2200002D01Rik – RIKEN cDNA 2200002D01 gene in Mus musculus

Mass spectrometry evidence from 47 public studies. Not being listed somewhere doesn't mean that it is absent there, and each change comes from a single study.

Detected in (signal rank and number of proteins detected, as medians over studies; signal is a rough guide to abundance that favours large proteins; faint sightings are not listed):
- Hepa 1-6 cells; no. 75 of 4500 (1 study)
- pancreatic cancer cells; no. 410 of 7100 (1 study)
- lung tumor-derived cells; no. 300 of 1800 (1 study)
- colonic mucus; no. 490 of 1500 (1 study)
- iKras PDAC cells; no. 950 of 5100 (1 study)
- ileum (Mus musculus with Schistosoma mansoni); no. 460 of 1100 (1 study)
- KPK cells; no. 930 of 3700 (1 study)
- cornea; no. 470 of 880 (1 study)
- cornea (Mus musculus with Homo sapiens); no. 470 of 830 (1 study)
- intestine; no. 1500 of 7600 (3 studies, 510 to 3000)
- AML12 cells; no. 1500 of 4100 (1 study)
- small intestine epithelium; no. 1800 of 4900 (1 study)
- cortical astrocytes; no. 2100 of 6500 (1 study)
- hepatoma cells; no. 2500 of 8600 (1 study)
- mIMCD-3 cells; no. 2200 of 4700 (1 study)
- KP-1 cells; no. 2000 of 3600 (1 study)
- ileum; no. 2100 of 3600 (2 studies, 370 to 3900)
- stomach; no. 3200 of 8000 (2 studies, 1200 to 5200)
- thoracic aorta; no. 3500 of 7900 (1 study)
- liver; no. 3000 of 5700 (11 studies, middle half 1600 to 3700)
- embryonic fibroblasts; no. 3400 of 6700 (4 studies, 2000 to 4100)
- intestinal epithelial cells; no. 3500 of 7300 (1 study)
- circle of Willis; no. 2700 of 4000 (1 study)
- MH22a cells; no. 3600 of 6300 (1 study)
- lung; no. 4400 of 8800 (2 studies, 4200 to 4600)
- kidney; no. 4300 of 8200 (2 studies, 1300 to 7300)
- hepatocytes; no. 4100 of 7100 (2 studies, 3700 to 4600)
- C2C12 cells; no. 4700 of 7200 (1 study)

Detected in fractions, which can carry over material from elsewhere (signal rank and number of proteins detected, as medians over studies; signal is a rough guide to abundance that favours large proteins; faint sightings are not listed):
- iKras PDAC cells, RNA-bound proteins (OOPS interface); no. 360 of 2200 (1 study)
- 8661 pancreatic cancer cells, culture medium; no. 630 of 2600 (1 study)
- pancreatic cancer cells, culture medium; no. 740 of 2800 (1 study)

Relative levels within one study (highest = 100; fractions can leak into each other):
- liver 100, kidney 84, brain 22

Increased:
- 2iL to serum/LIF for 1 day vs 2iL, in mouse E14Tg2a embryonic stem cells: quantified only in SL day 1 (n=3)
- Elp3 knockout vs control, both DMSO, in mouse EPP2 pancreatic cancer cells with doxycycline-induced Cas9: 1.5-fold (n=5)
- 50 nM rapamycin (40 h) vs DMSO in control cells, in mouse EPP2 pancreatic cancer cells with doxycycline-induced Cas9: 2.2-fold (n=5)
- Ctu1 knockout vs control, both with 50 nM rapamycin, in mouse EPP2 pancreatic cancer cells with doxycycline-induced Cas9: 1.6-fold (n=5)
- Elp3 knockout vs control, both with 50 nM rapamycin, in mouse EPP2 pancreatic cancer cells with doxycycline-induced Cas9: 1.6-fold (n=5); this study has 2 more such comparisons
- unilateral ureteral obstruction vs sham operation, in kidney of adult mice: quantified only in UUO (n=5)
- hepatocyte Tsc1 knockout with RagA GTP vs wild type, in livers of adult female mice after 24 h fasting: 2.4-fold (n=4)
- cerulein-induced acute pancreatitis vs sham, in pancreas of mice: 3.6-fold (n=6)
- BB94 vs DMSO, in conditioned medium of cultured pancreatic cancer cells derived from KPCP mouse tumors: 1.5-fold (n=3)

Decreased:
- CYLD-deficient vs wild-type, day 3 of reprogramming, in mouse embryonic fibroblasts and early iPSC colonies during reprogramming with Yamanaka factors: 5.6-fold (n=3)
- CYLD-deficient vs wild-type, day 4 of reprogramming, in mouse embryonic fibroblasts and early iPSC colonies during reprogramming with Yamanaka factors: 6.6-fold (n=3)
- day 3 vs day 0 of reprogramming, CYLD-deficient, in mouse embryonic fibroblasts and early iPSC colonies during reprogramming with Yamanaka factors: 2.9-fold (n=3)
- Lrrc58 siRNA B vs scramble siRNA, in primary hepatocytes isolated from mouse liver, cultured: 1.4-fold (n=5)
- alectinib vs DMSO, in mouse lung tumor-derived cells expressing Eml4-Alk variant 1: 3.2-fold (n=4)
- lorlatinib vs DMSO, in mouse lung tumor-derived cells expressing Eml4-Alk variant 1: 5.5-fold (n=4)
- lorlatinib vs DMSO, in mouse lung tumor-derived cells expressing Eml4-Alk variant 3: 2.8-fold (n=4)
- tirapazamine-resistant subline (kept in 5 µM tirapazamine) vs parental line, in mouse MH22a hepatoma cells: 1.4-fold (n=3)

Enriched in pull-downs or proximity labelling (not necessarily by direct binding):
- Smarca5-FLAG pull-down vs untagged wild-type control pull-down, in anti-FLAG pull-downs from nuclear lysates of mouse embryonic stem cells: 2.3-fold (n=3)

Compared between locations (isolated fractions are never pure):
- kidney vs brain, in Mus musculus: 3.8-fold higher (n=2)
- kidney vs liver, ZT7, in Mus musculus nuclear extract: 1.7-fold lower (n=3)
- liver vs brain, in Mus musculus: 4.6-fold higher (n=2)